Title: Get4 Sad1 and UNC84 domain containing 1 in Rattus norvegicus

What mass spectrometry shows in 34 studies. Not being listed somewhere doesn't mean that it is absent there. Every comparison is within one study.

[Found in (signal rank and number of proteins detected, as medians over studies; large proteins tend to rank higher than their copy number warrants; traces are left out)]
  urine — no. 300 of 1900 (1 study)
  cultured neuronal cells — no. 1500 of 6300 (1 study)
  INS-1E cells — no. 2000 of 10000 (1 study)
  spermatids — no. 1300 of 4200 (1 study)
  PC12 cells — no. 1400 of 3900 (1 study)
  primitive heart tube — no. 2100 of 7100 (1 study)
  Sertoli cells — no. 1800 of 4400 (1 study)
  spermatocytes — no. 1800 of 4300 (1 study)
  testis — no. 2100 of 5600 (1 study)
  heart primordium — no. 2600 of 7200 (1 study)
  lung — no. 2700 of 7600 (2 studies, 2700 to 2800)
  cardiac fibroblasts — no. 1700 of 2800 (1 study)
  skeletal muscle — no. 1900 of 3400 (1 study)
  cerebral cortex — no. 2100 of 3900 (1 study)
  left atrium — no. 2700 of 5600 (1 study)
  NR8383 cells — no. 2800 of 6000 (1 study)
  cardiomyocytes — no. 2400 of 4200 (2 studies, 1500 to 3300)
  hippocampus — no. 2900 of 6400 (4 studies, 2600 to 3900)
  liver — no. 2400 of 4100 (1 study)
  INS-1 cells — no. 2700 of 5000 (1 study)
  cortical neurons — no. 2700 of 4700 (1 study)
  right atrium — no. 3000 of 5700 (1 study)
  kidney — no. 3400 of 7300 (3 studies, 3100 to 3700)
  astrocytes — no. 2400 of 3700 (1 study)
  R28 cells — no. 2700 of 4200 (1 study)
  cerebellum molecular layer — no. 3000 of 5100 (1 study)
  neurointermediate lobe of pituitary — no. 3800 of 7400 (2 studies, 3600 to 4100)
  left ventricle — no. 3300 of 5400 (1 study)
  frontal cortex — no. 3400 of 5800 (2 studies, 2600 to 4200)
  heart — no. 3400 of 5500 (2 studies, 2700 to 4000)
  medial amygdala — no. 3100 of 4500 (1 study)
  right ventricle — no. 3500 of 5300 (1 study)
  kidney tubules — no. 4100 of 5900 (1 study)
  bone marrow mesenchymal stromal cells — no. 4900 of 7300 (1 study)

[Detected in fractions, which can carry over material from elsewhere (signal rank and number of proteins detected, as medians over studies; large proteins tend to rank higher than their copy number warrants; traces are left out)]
  INS-1E cells, cytoplasm — no. 920 of 6800 (1 study)

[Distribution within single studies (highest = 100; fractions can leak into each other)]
  left atrium 100, right atrium 78, left ventricle 58, right ventricle 44
  fractions of INS-1E cells: cytoplasm 100, whole 29, membranes 7, nucleus 5

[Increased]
  membrane-enriched fraction of rat L6 myoblast cell line differentiated into myotubes | 7-day myotubes vs undifferentiated myoblasts | 1.4x (n=3)

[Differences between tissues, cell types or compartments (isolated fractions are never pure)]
  Rattus norvegicus INS-1E cells | cytoplasm vs total lysate | 2.5x higher (n=3)
  Rattus norvegicus INS-1E cells | membrane fraction vs total lysate | 4.6x lower (n=3)
  Rattus norvegicus INS-1E cells | nucleus vs total lysate | 5.6x lower (n=3)
  heart tissue of rats | left atrium vs left ventricle | 1.7x higher (n=3)
  heart tissue of rats | right atrium vs right ventricle | 1.7x higher (n=3)
  Rattus norvegicus | leg muscle vs kidney | 1.9x higher (n=4)
  Rattus norvegicus | testis vs kidney | 1.9x higher (n=4)